Title: Sus scrofa SCARB2 Scavenger receptor class B member 2

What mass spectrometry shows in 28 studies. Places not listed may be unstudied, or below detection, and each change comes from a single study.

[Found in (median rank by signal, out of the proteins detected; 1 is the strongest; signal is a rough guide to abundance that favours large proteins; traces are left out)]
- pituitary gland — rank 300 of 6400 (1 study)
- pancreatic ductal organoids — rank 470 of 8300 (1 study)
- kidney — rank 310 of 3300 (1 study)
- granulosa cells — rank 440 of 3700 (2 studies, 210 to 660)
- peripheral blood mononuclear cells — rank 390 of 2800 (1 study)
- endometrium — rank 630 of 5100 (1 study)
- anterior pituitary cells — rank 720 of 6400 (1 study)
- proximal colon — rank 590 of 3500 (1 study)
- lung — rank 750 of 4600 (1 study)
- liver — rank 970 of 5600 (1 study)
- lung — rank 880 of 4200 (2 studies, 870 to 900)
- duodenum — rank 900 of 3500 (1 study)
- lung upper lobe — rank 850 of 2900 (1 study)
- lung lower lobe — rank 1000 of 3200 (1 study)
- distal colon — rank 1100 of 3200 (1 study)
- heart left ventricle — rank 1200 of 3500 (1 study)
- left atrium — rank 1500 of 5200 (1 study)
- jejunum (Sus scrofa domesticus with Porcine epidemic diarrhea virus) — rank 740 of 1300 (1 study)
- jejunum — rank 780 of 1300 (1 study)
- cecum — rank 1300 of 3500 (1 study)
- jejunum — rank 1300 of 3500 (1 study)
- IPEC-J2 cells — rank 1000 of 2000 (1 study)
- breast — rank 1000 of 2200 (1 study)
- glomerulus — rank 830 of 1400 (1 study)
- ileum — rank 1300 of 3300 (1 study)
- cerebral cortex — rank 1600 of 4600 (1 study)
- caudate nucleus — rank 1700 of 5100 (1 study)
- longissimus dorsi muscle — rank 1800 of 5100 (1 study)
- pancreas — rank 2000 of 6500 (2 studies, 1100 to 3000)
- fermented sausage (Sus scrofa with Lactococcus lactis) — rank 1100 of 1900 (1 study)
- left ventricle — rank 1800 of 5000 (1 study)
- right atrium — rank 1900 of 5200 (1 study)
- right ventricle — rank 1900 of 5000 (1 study)
- airway leukocytes — rank 1300 of 2400 (1 study)
- heart — rank 1500 of 2400 (1 study)
- stomach pylorus — rank 1700 of 3000 (1 study)

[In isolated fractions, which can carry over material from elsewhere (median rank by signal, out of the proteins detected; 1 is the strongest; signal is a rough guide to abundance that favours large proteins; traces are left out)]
- gastric parietal cells, stimulation-associated vesicles — rank 150 of 2400 (1 study)
- gastric parietal cells, tubulovesicles — rank 250 of 2400 (1 study)
- liver, microsomes — rank 280 of 1800 (1 study)

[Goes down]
- longissimus dorsi muscle of large-body Lijiang pigs | 6 months vs 0 months old, large-body Lijiang pigs | 1.8x (n=3)